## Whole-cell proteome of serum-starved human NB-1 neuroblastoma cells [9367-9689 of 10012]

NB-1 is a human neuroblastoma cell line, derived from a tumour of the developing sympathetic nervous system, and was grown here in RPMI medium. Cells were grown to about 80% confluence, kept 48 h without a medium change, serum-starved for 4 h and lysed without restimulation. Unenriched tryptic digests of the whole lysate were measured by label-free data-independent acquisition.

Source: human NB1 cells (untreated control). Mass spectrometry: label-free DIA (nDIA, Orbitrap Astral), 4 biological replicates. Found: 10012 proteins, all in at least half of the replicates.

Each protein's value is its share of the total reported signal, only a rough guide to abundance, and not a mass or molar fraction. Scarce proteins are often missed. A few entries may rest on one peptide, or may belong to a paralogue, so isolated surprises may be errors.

| gene | share (ppm) |
| --- | --- |
| REXO5 | 1.6 |
| SCN5A | 1.6 |
| FAM171B | 1.6 |
| CEP164 | 1.6 |
| ZNF202 | 1.6 |
| TICAM1 | 1.6 |
| PPP1R16A | 1.6 |
| MGAT5B | 1.6 |
| TTLL4 | 1.6 |
| ABCA7 | 1.6 |
| IGSF9B | 1.6 |
| CRB1 | 1.6 |
| MTRR | 1.6 |
| CRY1 | 1.6 |
| CSDC2 | 1.6 |
| ZNF32 | 1.6 |
| HOXD8 | 1.6 |
| GRIN1 | 1.6 |
| S100A7 | 1.6 |
| ZNF35 | 1.6 |
| ABLIM2 | 1.6 |
| LIAS | 1.6 |
| SMO | 1.6 |
| ZBTB34 | 1.6 |
| HIVEP3 | 1.6 |
| ADGRB3 | 1.6 |
| C9orf40 | 1.6 |
| ADSS1 | 1.6 |
| PER1 | 1.6 |
| REX1BD | 1.6 |
| GAL3ST4 | 1.6 |
| ZNF180 | 1.6 |
| TMEM268 | 1.6 |
| NBL1 | 1.6 |
| LRFN3 | 1.6 |
| HPCAL4 | 1.6 |
| ZCCHC14 | 1.6 |
| METTL6 | 1.6 |
| DDX60L | 1.6 |
| ELOVL6 | 1.6 |
| SAMD4A | 1.6 |
| CALY | 1.6 |
| SNX16 | 1.5 |
| PPFIA4 | 1.5 |
| SPIN4 | 1.5 |
| ZNF443 | 1.5 |
| PIGB | 1.5 |
| DYRK2 | 1.5 |
| BTN3A2 | 1.5 |
| B3GALT1 | 1.5 |
| DNAJC18 | 1.5 |
| LBX2 | 1.5 |
| SEMA6C | 1.5 |
| PLK2 | 1.5 |
| TSPAN7 | 1.5 |
| TGFBI | 1.5 |
| FGGY | 1.5 |
| ZNF618 | 1.5 |
| TRIM44 | 1.5 |
| BRF2 | 1.5 |
| BBS1 | 1.5 |
| RBM48 | 1.5 |
| SLC47A1 | 1.5 |
| NR1D1 | 1.5 |
| B3GNT9 | 1.5 |
| MIER2 | 1.5 |
| ACVR2A | 1.5 |
| HOXA13 | 1.5 |
| ADAMTSL1 | 1.5 |
| AR | 1.5 |
| ZNF689 | 1.5 |
| GTDC1 | 1.5 |
| PLEKHF1 | 1.5 |
| SREK1IP1 | 1.5 |
| SNAPC5 | 1.5 |
| ZNF174 | 1.5 |
| TOX2 | 1.5 |
| SHANK3 | 1.5 |
| FAM76A | 1.5 |
| PRODH | 1.5 |
| POLL | 1.5 |
| SCAND3 | 1.5 |
| BIN2 | 1.5 |
| ABHD4 | 1.5 |
| ZNF34 | 1.5 |
| WNT5B | 1.5 |
| KLF7 | 1.5 |
| STK16 | 1.5 |
| ZBTB8A | 1.5 |
| CEP68 | 1.5 |
| ZNF142 | 1.5 |
| TBC1D30 | 1.5 |
| KIAA0753 | 1.5 |
| PIM1 | 1.5 |
| ATRNL1 | 1.5 |
| PLPPR4 | 1.5 |
| ZNF14 | 1.4 |
| ZNF623 | 1.4 |
| HCN2 | 1.4 |
| TCTN2 | 1.4 |
| ZHX1-C8orf76 | 1.4 |
| TMEM51 | 1.4 |
| MAP3K12 | 1.4 |
| CCDC15 | 1.4 |
| PACRGL | 1.4 |
| AXIN1 | 1.4 |
| NAPEPLD | 1.4 |
| THEMIS2 | 1.4 |
| ZXDC | 1.4 |
| LRRC24 | 1.4 |
| PBX3 | 1.4 |
| MARCHF8 | 1.4 |
| LIPT1 | 1.4 |
| ADGRB2 | 1.4 |
| VASN | 1.4 |
| ATP8A2 | 1.4 |
| TRPM3 | 1.4 |
| CCDC142 | 1.4 |
| PLEKHG5 | 1.4 |
| TCAIM | 1.4 |
| CERCAM | 1.4 |
| SEMA4G | 1.4 |
| SP4 | 1.4 |
| ZBTB20 | 1.4 |
| IFT70B | 1.4 |
| TSHZ3 | 1.4 |
| TRAF4 | 1.4 |
| PIGP | 1.4 |
| SPSB4 | 1.4 |
| LRFN4 | 1.4 |
| SLC25A21 | 1.4 |
| TTLL7 | 1.4 |
| PCLO | 1.4 |
| ZC3H3 | 1.4 |
| ZBED4 | 1.4 |
| PITPNM3 | 1.4 |
| CISD3 | 1.4 |
| PTPN4 | 1.4 |
| INTS6L | 1.4 |
| JAKMIP2 | 1.4 |
| WBP1L | 1.3 |
| BNC2 | 1.3 |
| ZNF410 | 1.3 |
| RELT | 1.3 |
| TPK1 | 1.3 |
| S100A1 | 1.3 |
| CEP170P1 | 1.3 |
| SP110 | 1.3 |
| MYO10 | 1.3 |
| INTU | 1.3 |
| SLC44A5 | 1.3 |
| UBL3 | 1.3 |
| TEF | 1.3 |
| MTERF2 | 1.3 |
| MEIOB | 1.3 |
| RAD54L | 1.3 |
| PTCHD4 | 1.3 |
| MAGEE1 | 1.3 |
| CSPP1 | 1.3 |
| IL17RD | 1.3 |
| NINJ1 | 1.3 |
| RUBCN | 1.3 |
| VIPR2 | 1.3 |
| TIGD2 | 1.3 |
| SHROOM1 | 1.3 |
| MAPK6 | 1.3 |
| SLC25A38 | 1.3 |
| RAPGEF5 | 1.3 |
| SLC2A13 | 1.3 |
| ABCB9 | 1.3 |
| PMS2P11 | 1.3 |
| LAPTM4A | 1.3 |
| CCDC71L | 1.3 |
| MOAP1 | 1.3 |
| RAB15 | 1.3 |
| DGCR6L | 1.3 |
| ZNF341 | 1.3 |
| ZFYVE28 | 1.3 |
| PHLPP2 | 1.3 |
| IMMP1L | 1.3 |
| E2F8 | 1.3 |
| TCEANC2 | 1.3 |
| TRIM72 | 1.3 |
| ZFX | 1.3 |
| WNK4 | 1.3 |
| ZNF134 | 1.3 |
| ZNF709 | 1.3 |
| IRAK1BP1 | 1.3 |
| PTCH1 | 1.3 |
| CCDC61 | 1.3 |
| SHQ1 | 1.3 |
| VIP | 1.3 |
| CACNB1 | 1.3 |
| B9D2 | 1.3 |
| CCDC121 | 1.3 |
| ZNHIT1 | 1.3 |
| ZBTB26 | 1.3 |
| ZNF354C | 1.2 |
| TFDP2 | 1.2 |
| FASTK | 1.2 |
| ARHGEF4 | 1.2 |
| ANKRD45 | 1.2 |
| BAHCC1 | 1.2 |
| ZNF496 | 1.2 |
| TBL1Y | 1.2 |
| CREBZF | 1.2 |
| WASH6P | 1.2 |
| SCRT1 | 1.2 |
| TAF13 | 1.2 |
| NDFIP2 | 1.2 |
| FAM53B | 1.2 |
| CEP15 | 1.2 |
| FAM124B | 1.2 |
| HINFP | 1.2 |
| RTN4R | 1.2 |
| TSPAN5 | 1.2 |
| RHOQ | 1.2 |
| ZNF286A | 1.2 |
| ATG4D | 1.2 |
| BTBD7 | 1.2 |
| DET1 | 1.2 |
| SPRTN | 1.2 |
| ZNF611 | 1.2 |
| MICU3 | 1.2 |
| DAGLA | 1.2 |
| RNF141 | 1.2 |
| ZNF408 | 1.2 |
| PCSK7 | 1.2 |
| NAT8L | 1.2 |
| EP400P1 | 1.2 |
| PDE4A | 1.2 |
| TBX20 | 1.2 |
| MFSD13A | 1.2 |
| TTBK2 | 1.2 |
| DDN | 1.2 |
| CCNE1 | 1.2 |
| PCNX4 | 1.2 |
| KCNK3 | 1.2 |
| PLEKHM3 | 1.2 |
| SHF | 1.2 |
| INVS | 1.2 |
| PRELID3B | 1.2 |
| LIN7B | 1.2 |
| KLHL2 | 1.2 |
| TNR | 1.2 |
| INSIG1 | 1.2 |
| PITPNM2 | 1.2 |
| PALB2 | 1.2 |
| GREB1L | 1.2 |
| SLC25A51 | 1.2 |
| NKX2-5 | 1.2 |
| CEP162 | 1.2 |
| SPP1 | 1.2 |
| BICRAL | 1.1 |
| KLHL17 | 1.1 |
| DNAH11 | 1.1 |
| LPAR3 | 1.1 |
| PLLP | 1.1 |
| KRT16 | 1.1 |
| ODAD4 | 1.1 |
| ZNF395 | 1.1 |
| HELQ | 1.1 |
| OTX2 | 1.1 |
| NUDT22 | 1.1 |
| KCNG1 | 1.1 |
| RGS2 | 1.1 |
| ZNF738 | 1.1 |
| RHOBTB1 | 1.1 |
| ZXDB | 1.1 |
| LYSMD3 | 1.1 |
| NECAB2 | 1.1 |
| HMGN3 | 1.1 |
| ADAMTS1 | 1.1 |
| ARL16 | 1.1 |
| AMH | 1.1 |
| ZBTB37 | 1.1 |
| CKMT2 | 1.1 |
| MMP16 | 1.1 |
| CCDC149 | 1.1 |
| ZNF660 | 1.1 |
| ZNF76 | 1.1 |
| UBXN2A | 1.1 |
| MFSD11 | 1.1 |
| KLRG2 | 1.1 |
| CCDC120 | 1.1 |
| WDR90 | 1.1 |
| ZBTB24 | 1.1 |
| BTN3A1 | 1.1 |
| LATS2 | 1.1 |
| ATP13A2 | 1.1 |
| SHANK1 | 1.1 |
| TRDMT1 | 1.1 |
| DYNC2LI1 | 1.1 |
| TMEM143 | 1.1 |
| ZNF501 | 1.1 |
| ELN | 1.1 |
| SIX2 | 1.1 |
| ZNF852 | 1.1 |
| CCDC126 | 1 |
| MYL4 | 1 |
| MINDY2 | 1 |
| PTOV1 | 1 |
| TNFAIP1 | 1 |
| CCSAP | 1 |
| SLC41A2 | 1 |
| SLCO3A1 | 1 |
| MKRN3 | 1 |
| TET3 | 1 |
| MAP3K5 | 1 |
| IL17D | 1 |
| FAM174B | 1 |
| FBXO32 | 1 |
| ENOX1 | 1 |
| KATNIP | 1 |
| GRAMD1C | 1 |
| HECTD2 | 1 |
| POLM | 1 |
| NXPE3 | 1 |
| ZBTB49 | 1 |
| SOX5 | 1 |
| TM4SF1 | 1 |
| RPEL1 | 1 |
| OLFML3 | 1 |